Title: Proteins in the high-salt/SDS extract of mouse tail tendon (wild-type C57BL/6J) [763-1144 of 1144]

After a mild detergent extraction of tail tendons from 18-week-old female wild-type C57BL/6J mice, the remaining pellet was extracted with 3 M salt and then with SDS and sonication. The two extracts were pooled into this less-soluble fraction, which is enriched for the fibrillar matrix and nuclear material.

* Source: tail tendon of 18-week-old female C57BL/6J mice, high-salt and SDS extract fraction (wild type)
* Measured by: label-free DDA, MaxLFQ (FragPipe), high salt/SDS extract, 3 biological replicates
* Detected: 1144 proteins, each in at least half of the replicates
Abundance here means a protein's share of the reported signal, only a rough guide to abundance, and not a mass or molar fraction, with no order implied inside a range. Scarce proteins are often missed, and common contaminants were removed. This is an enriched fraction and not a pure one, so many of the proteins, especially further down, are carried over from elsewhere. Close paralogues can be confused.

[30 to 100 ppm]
gene,name,annotated in
Acaa1a,"3-ketoacyl-CoA thiolase A, peroxisomal",peroxisome
Actr3,Actin-related protein 3,cytoplasm and cytoskeleton
Ahcy,Adenosylhomocysteinase,cytoplasm and melanosome
Anp32a,Acidic leucine-rich nuclear phosphoprotein 32 family member A,nucleus and cytoplasm
Anxa7,Annexin A7,
Arhgdia,Rho GDP-dissociation inhibitor 1,cytoplasm
Arl1,ADP-ribosylation factor-like protein 1,Golgi and membrane
Arl8a,ADP-ribosylation factor-like protein 8A,late endosome membrane and lysosome
Asph,Aspartyl/asparaginyl beta-hydroxylase,endoplasmic reticulum and sarcoplasmic reticulum membrane
Atp1b1,Sodium/potassium-transporting ATPase subunit beta-1,cell membrane and apical cell membrane
Atp2b4,Plasma membrane calcium-transporting ATPase 4,membrane and cell projection
Atp5mf,"ATP synthase F(0) complex subunit f, mitochondrial",mitochondrion
Atp5mk,"ATP synthase F(0) complex subunit k, mitochondrial",mitochondrion
Bcas1,Breast carcinoma-amplified sequence 1 homolog,cytoplasm
Ca5b,"Carbonic anhydrase 5B, mitochondrial",mitochondrion
Cacna2d1,Voltage-dependent calcium channel subunit alpha-2/delta-1,membrane and cell membrane
Calhm5,Calcium homeostasis modulator protein 5,membrane
Cbr3,Carbonyl reductase [NADPH] 3,cytoplasm
Cct3,T-complex protein 1 subunit gamma,cytoplasm
Cct4,T-complex protein 1 subunit delta,cytoplasm and melanosome
Cct7,T-complex protein 1 subunit eta,cytoplasm
Cct8,T-complex protein 1 subunit theta,cytoplasm and cytoskeleton
Cisd2,CDGSH iron-sulfur domain-containing protein 2,endoplasmic reticulum and mitochondrion
Clec11a,C-type lectin domain family 11 member A,cytoplasm and secreted
Cmpk1,UMP-CMP kinase,nucleus and cytoplasm
Colec12,Collectin-12,membrane
Cops2,COP9 signalosome complex subunit 2,cytoplasm and nucleus
Cpxm2,Inactive carboxypeptidase-like protein X2,secreted
Cse1l,Exportin-2,cytoplasm and nucleus
Cttn,Src substrate cortactin,cytoplasm and cytoskeleton
Cyp20a1,Cytochrome P450 20A1,membrane
Dars1,"Aspartate--tRNA ligase, cytoplasmic",cytoplasm
Ddb1,DNA damage-binding protein 1,cytoplasm and nucleus
Ddx1,ATP-dependent RNA helicase DDX1,nucleus and cytoplasm
Dpp4,Dipeptidyl peptidase 4,secreted and cell membrane
Dst,Dystonin,cytoplasm and cytoskeleton
Ecm1,Extracellular matrix protein 1,secreted and extracellular space
Ehd4,EH domain-containing protein 4,early endosome membrane and recycling endosome membrane
Eif3a,Eukaryotic translation initiation factor 3 subunit A,cytoplasm and cytoskeleton
Eif3b,Eukaryotic translation initiation factor 3 subunit B,cytoplasm and stress granule
Eif3d,Eukaryotic translation initiation factor 3 subunit D,cytoplasm
Eif3l,Eukaryotic translation initiation factor 3 subunit L,cytoplasm
Eif5a,Eukaryotic translation initiation factor 5A-1,cytoplasm and nucleus
Enpep,Glutamyl aminopeptidase,cell membrane
Epb41l3,Erythrocyte membrane protein band 4.1 like 3,
Eps15,Epidermal growth factor receptor substrate 15,cytoplasm and cell membrane
Erc1,ELKS/Rab6-interacting/CAST family member 1,cytoplasm and cytoskeleton
Etfa,"Electron transfer flavoprotein subunit alpha, mitochondrial",mitochondrion
Ezr,Ezrin,apical cell membrane and cell projection
Fam98b,Protein FAM98B,nucleus and cytoplasm
Fbln1,Fibulin-1,secreted and extracellular space
Flot1,Flotillin-1,cell membrane and endosome
Flot2,Flotillin-2,cell membrane and membrane
Fndc1,Fibronectin type III domain-containing protein 1,
Ganab,Neutral alpha-glucosidase AB,endoplasmic reticulum and Golgi
Gars1,Glycine--tRNA ligase,cytoplasm and mitochondrion
Gfpt1,Glutamine--fructose-6-phosphate aminotransferase [isomerizing] 1,
Gm20431,Predicted gene 20431,
Gnaq,Guanine nucleotide-binding protein G(q) subunit alpha,cell membrane and Golgi
Golga3,Golgin subfamily A member 3,cytoplasm and Golgi
Golgb1,Golgin B1,
Gpc1,Glypican-1,cell membrane and endosome
Gstm1,Glutathione S-transferase Mu 1,cytoplasm
H2-Q10,"H-2 class I histocompatibility antigen, Q10 alpha chain",membrane
H2bc21,Histone H2B type 2-E,nucleus and chromosome
Hm13,Signal peptide peptidase,endoplasmic reticulum and membrane
Hnrnpc,Heterogeneous nuclear ribonucleoproteins C1/C2,nucleus
Hnrnpul2,Heterogeneous nuclear ribonucleoprotein U-like protein 2,nucleus
Hpx,Hemopexin,secreted
Hsd17b11,Estradiol 17-beta-dehydrogenase 11,endoplasmic reticulum and lipid droplet
Hspa12a,Heat shock 70 kDa protein 12A,cytoplasm and nucleus
Hspa4,Heat shock 70 kDa protein 4,cytoplasm
Ide,Insulin-degrading enzyme,cytoplasm and cytosol
Ighg2c,Immunoglobulin heavy constant gamma 2C,
Ilk,Scaffold protein ILK,cell junction and focal adhesion
Itgav,Integrin alpha-V,cell membrane and cell junction
Khdrbs1,"KH domain-containing, RNA-binding, signal transduction-associated protein 1",nucleus and cytoplasm
Kng1,Kininogen-1,secreted and extracellular space
Lasp1,LIM and SH3 domain protein 1,cytoplasm and cell cortex
Lxn,Latexin,cytoplasm
Mak,Serine/threonine-protein kinase MAK,nucleus and cytoplasm
Map1a,Microtubule-associated protein 1A,cytoplasm and cytoskeleton
Marveld1,MARVEL domain-containing protein 1,cell membrane and nucleus
Mdh2,"Malate dehydrogenase, mitochondrial",mitochondrion
Micu1,"Calcium uptake protein 1, mitochondrial",mitochondrion
Mpc2,Mitochondrial pyruvate carrier 2,mitochondrion
Mtarc2,Mitochondrial amidoxime reducing component 2,mitochondrion and peroxisome
Mug1,Murinoglobulin-1,secreted
Myh10,Myosin-10,cell projection and lamellipodium
Myo1e,Unconventional myosin-Ie,cytoplasm and cell junction
Nceh1,Neutral cholesterol ester hydrolase 1,cell membrane and microsome
Ndufv1,"NADH dehydrogenase [ubiquinone] flavoprotein 1, mitochondrial",mitochondrion
Niban2,Protein Niban 2,cytoplasm and cytosol
Nt5e,5'-nucleotidase,cell membrane
Nucb2,Nucleobindin-2,cytoplasm and perikaryon
Oat,"Ornithine aminotransferase, mitochondrial",mitochondrion
Odr4,Protein odr-4 homolog,membrane
Olfml3,Olfactomedin-like 3,
Opa1,"Dynamin-like GTPase OPA1, mitochondrial",mitochondrion
P3h4,Endoplasmic reticulum protein SC65,endoplasmic reticulum
Pabpc1,Polyadenylate-binding protein 1,cytoplasm and stress granule
Paics,Bifunctional phosphoribosylaminoimidazole carboxylase/phosphoribosylaminoimidazole succinocarboxamide synthetase,
Park7,Parkinson disease protein 7 homolog,cell membrane and cytoplasm
Pcbp1,Poly(rC)-binding protein 1,nucleus and cytoplasm
Pdcd6ip,Programmed cell death 6-interacting protein,cytoplasm and cytosol
Pdhb,"Pyruvate dehydrogenase E1 component subunit beta, mitochondrial",mitochondrion
Pebp1,Phosphatidylethanolamine-binding protein 1,cytoplasm
Pfkm,"ATP-dependent 6-phosphofructokinase, muscle type",cytoplasm and cell projection
Plekhf1,Pleckstrin homology domain-containing family F member 1,nucleus and cytoplasm
Plxdc2,Plexin domain-containing protein 2,membrane
Plxnb2,Plexin-B2,cell membrane
Ppic,Peptidyl-prolyl cis-trans isomerase C,cytoplasm
Praf2,PRA1 family protein 2,endosome membrane
Prdx6,Peroxiredoxin-6,cytoplasm and lysosome
Prpf40a,Pre-mRNA-processing factor 40 homolog A,nucleus
Prpf8,Pre-mRNA-processing-splicing factor 8,nucleus
Psmb5,Proteasome subunit beta type-5,cytoplasm and nucleus
Psmb6,Proteasome subunit beta type-6,cytoplasm and nucleus
Psmc3,26S proteasome regulatory subunit 6A,cytoplasm and nucleus
Psmc4,26S proteasome regulatory subunit 6B,cytoplasm and nucleus
Psmd12,26S proteasome non-ATPase regulatory subunit 12,
Pvalb,Parvalbumin alpha,
Qars1,Glutamine--tRNA ligase,cytoplasm and cytosol
Rab10,Ras-related protein Rab-10,cytoplasmic vesicle membrane and Golgi
Rab8a,Ras-related protein Rab-8A,cell membrane and Golgi
Raly,RNA-binding protein Raly,nucleus
Rars1,"Arginine--tRNA ligase, cytoplasmic",cytoplasm and cytosol
Rplp2,Large ribosomal subunit protein P2,
Rps10,Small ribosomal subunit protein eS10,cytoplasm and nucleus
Sar1a,Secretion associated Ras related GTPase 1A,
Scarb2,Lysosome membrane protein 2,lysosome
Sec62,Translocation protein SEC62,endoplasmic reticulum
Septin6,Septin-6,cytoplasm and cytoskeleton
Serpinc1,Antithrombin-III,secreted and extracellular space
Serpind1,Heparin cofactor 2,
Sf3b3,Splicing factor 3B subunit 3,nucleus
Slc25a11,Mitochondrial 2-oxoglutarate/malate carrier protein,mitochondrion
Slc44a1,Choline transporter-like protein 1,cell membrane and mitochondrion
Snd1,Staphylococcal nuclease domain-containing protein 1,cytoplasm and nucleus
Snx5,Sorting nexin-5,endosome and early endosome
Snx9,Sorting nexin-9,cytoplasmic vesicle membrane and cell membrane
Spcs3,Signal peptidase complex subunit 3,endoplasmic reticulum
Srpx,Sushi-repeat-containing protein SRPX,
Steap3,Metalloreductase STEAP3,endosome membrane
Stom,Stomatin,cell membrane and cytoplasm
Stt3b,Dolichyl-diphosphooligosaccharide--protein glycosyltransferase subunit STT3B,endoplasmic reticulum
Stx4,Syntaxin-4,cell membrane and cell projection
Svil,Supervillin,cell membrane and cytoplasm
Syne1,Nesprin-1,nucleus and cytoplasm
Syne3,Nesprin-3,nucleus and rough endoplasmic reticulum
Tbcd,Tubulin-specific chaperone D,cell junction and tight junction
Tecr,Very-long-chain enoyl-CoA reductase,endoplasmic reticulum
Tgm2,Protein-glutamine gamma-glutamyltransferase 2,cytoplasm and cytosol
Thbs2,Thrombospondin-2,
Tm9sf2,Transmembrane 9 superfamily member 2,endosome membrane and Golgi
Tmem33,Transmembrane protein 33,endoplasmic reticulum and melanosome
Tmt1a,Thiol methyltransferase 1A1,
Tns3,Tensin-3,cell junction and focal adhesion
Tpr,Nucleoprotein TPR,nucleus and nuclear pore complex
Tsn,Translin,cytoplasm and nucleus
Tubb4a,Tubulin beta-4A chain,cytoplasm and cytoskeleton
Twf1,Twinfilin-1,cytoplasm and cytoskeleton
Uap1l1,UDP-N-acetylhexosamine pyrophosphorylase-like protein 1,
Uba1,Ubiquitin-like modifier-activating enzyme 1,cytoplasm and mitochondrion
Ubtf,Nucleolar transcription factor 1,
Uggt1,UDP-glucose:glycoprotein glucosyltransferase 1,endoplasmic reticulum
Ugp2,UTP--glucose-1-phosphate uridylyltransferase,cytoplasm
Usp9x,Ubiquitin carboxyl-terminal hydrolase 9X,cytoplasm and cytosol
Vars1,Valine--tRNA ligase,
Vdac3,Non-selective voltage-gated ion channel VDAC3,mitochondrion and membrane

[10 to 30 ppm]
gene,name,annotated in
Abca9,ATP-binding cassette sub-family A member 9,membrane
Acad9,"Complex I assembly factor ACAD9, mitochondrial",mitochondrion
Acin1,Apoptotic chromatin condensation inducer in the nucleus,nucleus and nucleoplasm
Acly,ATP-citrate synthase,cytoplasm and cytosol
Acot1,Acyl-coenzyme A thioesterase 1,cytoplasm and cytosol
Acot9,"Acyl-coenzyme A thioesterase 9, mitochondrial",mitochondrion
Actn3,Alpha-actinin-3,
Afg3l2,Mitochondrial inner membrane m-AAA protease component AFG3L2,mitochondrion
Agk,"Acylglycerol kinase, mitochondrial",mitochondrion
Akap12,A-kinase anchor protein 12,cytoplasm and cytoskeleton
Akr1b1,Aldo-keto reductase family 1 member B1,cytoplasm
Aldh1l2,Mitochondrial 10-formyltetrahydrofolate dehydrogenase,mitochondrion
Aldh3b1,Aldehyde dehydrogenase family 3 member B1,cell membrane
Aldh6a1,"Methylmalonate-semialdehyde/malonate-semialdehyde dehydrogenase [acylating], mitochondrial",mitochondrion
Ano10,Anoctamin-10,cell membrane
Ano6,Anoctamin-6,cell membrane
Ap1g1,AP-1 complex subunit gamma-1,Golgi and cytoplasmic vesicle
Apod,Apolipoprotein D,secreted
Arf5,ADP-ribosylation factor 5,Golgi and cytoplasm
Arf6,ADP-ribosylation factor 6,cytoplasm and cytosol
Arfgap1,ADP-ribosylation factor GTPase-activating protein 1,cytoplasm and Golgi
Arfip1,Arfaptin-1,Golgi
Arg1,Arginase-1,cytoplasm and cytoplasmic granule
Atad3a,ATPase family AAA domain-containing protein 3A,mitochondrion
Atic,Bifunctional purine biosynthesis protein ATIC,cytoplasm and cytosol
Bag6,Large proline-rich protein BAG6,cytoplasm and cytosol
Bzw1,eIF5-mimic protein 2,
Cald1,Caldesmon 1,
Capn1,Calpain-1 catalytic subunit,cytoplasm and cell membrane
Cask,Peripheral plasma membrane protein CASK,nucleus and cytoplasm
Cavin2,Caveolae-associated protein 2,cytoplasm and cytosol
Ccdc22,Coiled-coil domain-containing protein 22,endosome and cytoplasm
Cct5,T-complex protein 1 subunit epsilon,cytoplasm and cytoskeleton
Cd63,CD63 antigen,cell membrane and lysosome
Chd4,Chromodomain-helicase-DNA-binding protein 4,nucleus and cytoplasm
Clic1,Chloride intracellular channel protein 1,nucleus and cytoplasm
Cndp2,Cytosolic non-specific dipeptidase,cytoplasm
Cnn3,Calponin-3,
Cog6,Conserved oligomeric Golgi complex subunit 6,Golgi
Col14a1,Collagen alpha-1(XIV) chain,secreted and extracellular space
Col6a6,Collagen alpha-6(VI) chain,secreted and extracellular space
Coro1a,Coronin-1A,cytoplasm and cytoskeleton
Cpa3,Mast cell carboxypeptidase A,cytoplasmic vesicle and secretory vesicle
Cstb,Cystatin-B,cytoplasm
Ctbp1,C-terminal-binding protein 1,cytoplasm and nucleus
Daam2,Disheveled-associated activator of morphogenesis 2,
Dab2,Disabled homolog 2,cytoplasmic vesicle and clathrin-coated vesicle membrane
Ddx17,Probable ATP-dependent RNA helicase DDX17,nucleus and nucleolus
Ddx21,Nucleolar RNA helicase 2,nucleus and nucleolus
Ddx39a,ATP-dependent RNA helicase DDX39A,nucleus and cytoplasm
Decr1,"2,4-dienoyl-CoA reductase [(3E)-enoyl-CoA-producing], mitochondrial",mitochondrion
Dhx15,ATP-dependent RNA helicase DHX15,nucleus and nucleolus
Dnajb4,DnaJ homolog subfamily B member 4,cytoplasm and cell membrane
Dnajc13,DnaJ heat shock protein family (Hsp40) member C13,
Dock11,Dedicator of cytokinesis protein 11,
Dync1li2,Cytoplasmic dynein 1 light intermediate chain 2,cytoplasm and cytoskeleton
Eci1,"Enoyl-CoA delta isomerase 1, mitochondrial",mitochondrion
Eci2,Enoyl-CoA delta isomerase 2,mitochondrion and peroxisome
Eif2s2,Eukaryotic translation initiation factor 2 subunit 2,cytoplasm and cytosol
Eif3f,Eukaryotic translation initiation factor 3 subunit F,cytoplasm
Eif3h,Eukaryotic translation initiation factor 3 subunit H,cytoplasm
Eif3i,Eukaryotic translation initiation factor 3 subunit I,cytoplasm
Eif4g1,Eukaryotic translation initiation factor 4 gamma 1,cytoplasm and nucleus
Elavl1,ELAV-like protein 1,cytoplasm and nucleus
Emc2,ER membrane protein complex subunit 2,endoplasmic reticulum
Eps15l1,Epidermal growth factor receptor substrate 15-like 1,cell membrane and nucleus
Erlin2,Erlin-2,endoplasmic reticulum
Ermp1,Endoplasmic reticulum metallopeptidase 1,endoplasmic reticulum
Erp44,Endoplasmic reticulum resident protein 44,endoplasmic reticulum
Fam3c,Protein FAM3C,secreted and cytoplasmic vesicle
Fbn2,Fibrillin-2,secreted and extracellular space
Fech,"Ferrochelatase, mitochondrial",mitochondrion
Fh,"Fumarate hydratase, mitochondrial",mitochondrion and cytoplasm
Fkbp7,Peptidyl-prolyl cis-trans isomerase FKBP7,endoplasmic reticulum
Ftl1,Ferritin light chain 1,cytoplasm and cytoplasmic vesicle
Galk1,Galactokinase,
Gcn1,Stalled ribosome sensor GCN1,cytoplasm
Got1,"Aspartate aminotransferase, cytoplasmic",cytoplasm
Gpi,Glucose-6-phosphate isomerase,cytoplasm and secreted
Hnrnpf,Heterogeneous nuclear ribonucleoprotein F,nucleus and nucleoplasm
Hnrnpr,Heterogeneous nuclear ribonucleoprotein R,
Hook3,Protein Hook homolog 3,cytoplasm and cytoskeleton
Hrg,Histidine-rich glycoprotein,secreted
Hsd17b4,Peroxisomal multifunctional enzyme type 2,peroxisome
Hspa1b,Heat shock 70 kDa protein 1B,cytoplasm and cytoskeleton
Hspa2,Heat shock-related 70 kDa protein 2,cytoplasm and cytoskeleton
Iars1,"Isoleucine--tRNA ligase, cytoplasmic",cytoplasm and cytosol
Iars2,"Isoleucine--tRNA ligase, mitochondrial",mitochondrion
Idh3a,"Isocitrate dehydrogenase [NAD] subunit alpha, mitochondrial",mitochondrion
Igfbp6,Insulin-like growth factor-binding protein 6,secreted
Ighg1,Ig gamma-1 chain C region secreted form,secreted
Ilf3,Interleukin enhancer-binding factor 3,nucleus and nucleolus
Ipo5,Importin-5,cytoplasm and nucleus
Ipo7,Importin-7,cytoplasm and nucleus
Itih4,"Inter alpha-trypsin inhibitor, heavy chain 4",secreted
Jak1,Tyrosine-protein kinase,
Khsrp,Far upstream element-binding protein 2,nucleus and cytoplasm
Kif13b,Kinesin family member 13B,
Kras,GTPase KRas,cell membrane and endomembrane system
Ktn1,Kinectin,endoplasmic reticulum
Lemd2,LEM domain-containing protein 2,nucleus and cytoplasm
Lman2,Vesicular integral-membrane protein VIP36,Golgi
Lnpk,Endoplasmic reticulum junction formation protein lunapark,endoplasmic reticulum
Lrpprc,"Leucine-rich PPR motif-containing protein, mitochondrial",mitochondrion and nucleus
Macf1,Actin cross-linking family 7,
Maoa,Amine oxidase [flavin-containing] A,mitochondrion
Mical1,[F-actin]-monooxygenase MICAL1,cytoplasm and cytoskeleton
Mmp2,72 kDa type IV collagenase,secreted and extracellular space
Mxra8,Matrix remodeling-associated protein 8,cell membrane and cell junction
Myo18a,Unconventional myosin-XVIIIa,Golgi and cytoplasm
Myo1b,Unconventional myosin-Ib,
Myo7a,Unconventional myosin-VIIa,cytoplasm and cell cortex
Naca,"Nascent polypeptide-associated complex subunit alpha, muscle-specific form",cytoplasm and nucleus
Nars1,"Asparagine--tRNA ligase, cytoplasmic",cytoplasm
Naxd,ATP-dependent (S)-NAD(P)H-hydrate dehydratase,mitochondrion
Ncstn,Nicastrin,membrane and cytoplasmic vesicle membrane
Ndrg3,Protein NDRG3,
Ndufs2,"NADH dehydrogenase [ubiquinone] iron-sulfur protein 2, mitochondrial",mitochondrion
Ndufs7,"NADH dehydrogenase [ubiquinone] iron-sulfur protein 7, mitochondrial",mitochondrion
Nfib,Nuclear factor 1 B-type,nucleus
Nfic,Nuclear factor 1 C-type,nucleus
Nln,"Neurolysin, mitochondrial",mitochondrion and cytoplasm
Nlrx1,NLR family member X1,mitochondrion
Nomo1,BOS complex subunit NOMO1,endoplasmic reticulum
Nsf,Vesicle-fusing ATPase,cytoplasm
Nup205,Nucleoporin 205,
P3h2,Prolyl 3-hydroxylase 2,endoplasmic reticulum and sarcoplasmic reticulum
Pals2,Protein PALS2,membrane
Parva,Alpha-parvin,cell junction and focal adhesion
Pck2,"Phosphoenolpyruvate carboxykinase [GTP], mitochondrial",mitochondrion
Pcyt1a,Choline-phosphate cytidylyltransferase A,cytoplasm and cytosol
Pdcd6,Programmed cell death protein 6,endoplasmic reticulum and cytoplasmic vesicle
Pdia4,Protein disulfide-isomerase A4,endoplasmic reticulum and melanosome
Pdpr,"Pyruvate dehydrogenase phosphatase regulatory subunit, mitochondrial",mitochondrion
Pepd,Xaa-Pro dipeptidase,
Phgdh,D-3-phosphoglycerate dehydrogenase,
Pi4ka,Phosphatidylinositol 4-kinase alpha,cytoplasm and cell membrane
Pkd2,Polycystin-2,cell projection and cilium membrane
Plcd1,"1-phosphatidylinositol 4,5-bisphosphate phosphodiesterase delta-1",
Ppa2,"Inorganic pyrophosphatase 2, mitochondrial",mitochondrion
Ppfibp1,Liprin-beta-1,cytoplasm and cell cortex
Ppl,Periplakin,cell junction and desmosome
Prdx5,"Peroxiredoxin-5, mitochondrial",mitochondrion and cytoplasm
Psmd4,26S proteasome non-ATPase regulatory subunit 4,
Psmd7,26S proteasome non-ATPase regulatory subunit 7,
Rab14,Ras-related protein Rab-14,recycling endosome and early endosome membrane
Rab23,Ras-related protein Rab-23,cell membrane and cytoplasm
Rab5a,Ras-related protein Rab-5A,cell membrane and early endosome membrane
Rala,Ras-related protein Ral-A,cell membrane and cleavage furrow
Ranbp2,E3 SUMO-protein ligase RanBP2,nucleus and nuclear pore complex
Rbbp4,Histone-binding protein RBBP4,nucleus and chromosome
Rdx,Radixin,cell membrane and cytoplasm
Rhot1,Mitochondrial Rho GTPase 1,mitochondrion
Rock2,Rho-associated protein kinase 2,cytoplasm and cell membrane
Rsu1,Ras suppressor protein 1,
Rtcb,RNA-splicing ligase RtcB homolog,nucleus and cytoplasm
Samm50,Sorting and assembly machinery component 50 homolog,mitochondrion and cytoplasm
Scp2,Sterol carrier protein 2,cytoplasm and peroxisome
Scrn1,Secernin-1,cytoplasm
Sec24c,"SEC24 homolog C, COPII coat complex component",
Septin5,Septin-5,cytoplasm and cytoskeleton
Shmt2,"Serine hydroxymethyltransferase, mitochondrial",mitochondrion and cytoplasm
Skp1,S-phase kinase-associated protein 1,
Smdt1,"Essential MCU regulator, mitochondrial",mitochondrion
Snap23,Synaptosomal-associated protein 23,cell membrane and synapse
Snrnp200,U5 small nuclear ribonucleoprotein 200 kDa helicase,nucleus
Snx6,Sorting nexin-6,early endosome membrane and cytoplasmic vesicle
Srpra,Signal recognition particle receptor subunit alpha,endoplasmic reticulum
St13,Hsc70-interacting protein,cytoplasm
Stip1,Stress-induced-phosphoprotein 1,cytoplasm and nucleus
Stx7,Syntaxin-7,early endosome membrane
Stxbp1,Syntaxin-binding protein 1,cytoplasm and cytosol
Tagln2,Transgelin-2,
Tcp1,T-complex protein 1 subunit alpha,cytoplasm and cytosol
Tmem214,Transmembrane protein 214,endoplasmic reticulum
Tmod3,Tropomodulin-3,cytoplasm and cytoskeleton
Top2b,DNA topoisomerase 2-beta,nucleus and nucleolus
Ufl1,E3 UFM1-protein ligase 1,endoplasmic reticulum and cytoplasm
Vapa,Vesicle-associated membrane protein-associated protein A,endoplasmic reticulum and cell membrane
Vat1l,Synaptic vesicle membrane protein VAT-1 homolog-like,
Vwa5a,von Willebrand factor A domain-containing protein 5A,
Wasf2,Actin-binding protein WASF2,cytoplasm and cytoskeleton

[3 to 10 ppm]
gene,name,annotated in
Add2,Beta-adducin,cytoplasm and cytoskeleton
Anxa3,Annexin A3,
Cad,Multifunctional protein CAD,cytoplasm and nucleus
Camk2g,Calcium/calmodulin-dependent protein kinase type II subunit gamma,sarcoplasmic reticulum membrane
Cdc42bpa,Serine/threonine-protein kinase MRCK alpha,cytoplasm and cell projection
Ctsb,Cathepsin B,lysosome and melanosome
Fxr1,RNA-binding protein FXR1,cytoplasm and cytoplasmic ribonucleoprotein granule
Hmox2,Heme oxygenase 2,microsome membrane and endoplasmic reticulum
Hsd17b10,3-hydroxyacyl-CoA dehydrogenase type-2,
Hspa12b,Heat shock 70 kDa protein 12B,
Hspe1,"10 kDa heat shock protein, mitochondrial",mitochondrion
Itga7,Integrin alpha-7,membrane
Lars1,"Leucine--tRNA ligase, cytoplasmic",cytoplasm
Lcp1,Plastin-2,cytoplasm and cytoskeleton
Llgl1,Lethal(2) giant larvae protein homolog 1,early endosome membrane and Golgi
Map1s,Microtubule-associated protein 1S,nucleus and cytoplasm
Mta2,Metastasis-associated protein MTA2,nucleus
Myom3,Myomesin-3,cytoplasm and myofibril
Nr3c1,Glucocorticoid receptor,cytoplasm and nucleus
Pcm1,Pericentriolar material 1 protein,cytoplasm and cytoskeleton
Pdia6,Protein disulfide isomerase associated 6,
Serpinb1a,Leukocyte elastase inhibitor A,secreted and cytoplasm
Slc43a3,Equilibrative nucleobase transporter 1,basolateral cell membrane
Sorbs1,Sorbin and SH3 domain-containing protein 1,cell junction and adherens junction
Srsf9,Serine/arginine-rich splicing factor 9,nucleus
Tacc1,Transforming acidic coiled-coil-containing protein 1,cytoplasm and nucleus
Tnpo1,Transportin-1,cytoplasm and nucleus
Ubr4,E3 ubiquitin-protein ligase UBR4,cytoplasm and cytoskeleton
Vps35l,VPS35 endosomal protein-sorting factor-like,membrane and endosome

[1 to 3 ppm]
symbol,protein name,annotated in
Wdr91,WD repeat-containing protein 91,early endosome membrane and late endosome membrane